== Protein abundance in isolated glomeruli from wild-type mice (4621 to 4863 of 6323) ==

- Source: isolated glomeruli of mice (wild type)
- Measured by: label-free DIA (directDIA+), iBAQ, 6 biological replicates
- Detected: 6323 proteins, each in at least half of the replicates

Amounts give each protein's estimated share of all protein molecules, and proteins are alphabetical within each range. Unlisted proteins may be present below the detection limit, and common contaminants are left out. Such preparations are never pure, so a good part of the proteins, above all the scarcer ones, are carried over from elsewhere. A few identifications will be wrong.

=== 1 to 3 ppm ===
Aaas; Aamp; Abcb10; Abcb1a; Abhd10; Acox2; Actr6; Adamts1; Adar; Adgrl3; Akr1c13; Akr1c21; Ankrd50; Ankzf1; Anpep; Antxr2; Arhgap32; Arhgap35.
Atat1; Atl2; Atp13a1; Bag2; Bcl9l; Bmp2k; Bok; Brd3; Brd7; C1s1; Cad; Carm1; Ccdc186; Ccdc51; Ccny; Cd151; Cd248; Cdh2.
Cep120; Cep57; Chd2; Clasp1; Cog2; Copb2; Coq7; Crlf3; Cwf19l1; Daxx; Dcaf5; Ddx3y; Dennd11; Dgka; Dhtkd1; Dnaaf5; Dvl2; Dynlt3.
Ear6; Efemp2; Elac2; Elp1; Emc1; Epc2; Epcam; Exoc6; F3; Fads3; Faf1; Fam171a2; Fam76a; Fasn; Fbxl20; Fchsd1; Fhip1b; Fnbp4.
Frem2; Fxr2; Gaa; Galnt17; Galt; Gdpd2; Gdpgp1; Gid8; Gimap6; Gmppb; Gne; Gngt2; Gnpat; Gorasp1; Grsf1; Gstm5; Hectd3; Hycc2.
Inpp5a; Inpp5f; Irag2; Irgm1; Itih1; Itpk1; Itprip; Jmy; Kdm3b; Larp4; Lrsam1; Lsm12; Maml2; Mapk12; Maz; Mcf2; Mcm5; Mcm7.
Mcmbp; Mcrip2; Mdc1; Med8; Mef2c; Mettl16; Mfap4; Mfn2; Mib2; Mindy1; Mrm1; Mrps15; Mrps9; Mthfsd; Mtrf1l; Mybbp1a; Myh6; N4bp3.
Naa35; Nedd4l; Nf2; Nfat5; Nfxl1; Nif3l1; Nol8; Nup210; Ogfr; Orai1; Osbpl10; Osbpl8; Pan3; Parp10; Pcyox1; Pelo; Pex5; Phip.
Pik3c2a; Pkd2; Plcd3; Plekhg3; Plod1; Plscr1; Pold2; Ppfia2; Ppp1r13b; Prelp; Prkacb; Prkx; Prr12; Ptpn1; Ptprg; Ptpro; Ptpru; Pum3.
Pus10; Pzp; Ashwin (Q922M7); R3hcc1l; Rab44; Rabl3; Rasa3; Raver2; Rbm4; Rbm6; Rcor3; Retnlg; Rffl; Rfx5; Rhpn2; Rnf11; Rnf25; RO60.
Rp2; Rrp1b; Rrp9; Rsf1; Rtn4ip1; Rusc1; Sco1; Secisbp2l; Senp7; Senp8; Sf3b4; Sfr1; Sh2d3c; Sh3bp2; Sh3tc1; Shkbp1; Sirt7; Smurf2.
Smyd5; Snap47; Sp4; Spryd3; Sptb; Sptlc2; Stk38l; Suz12; Synm; Synpo2; Tada3; Taf1; Taf6; Taok3; Tbc1d17; Tbc1d8b; Tbrg1; Tdrd7.
Terf2; Tfdp1; Tgfbi; Thoc5; Timp2; Tnk2; Top3b; Tra2a; Trim33; Trim41; Tubb1; Ubr4; Ubxn2b; Ugt3a2; Upp1; Uvrag; Vac14; Vps33a.
Vstm4; Yes1; Ythdf3; Zc3h13; Zeb1; Zfp644; Zhx1; Znf366; Zrsr2-ps1.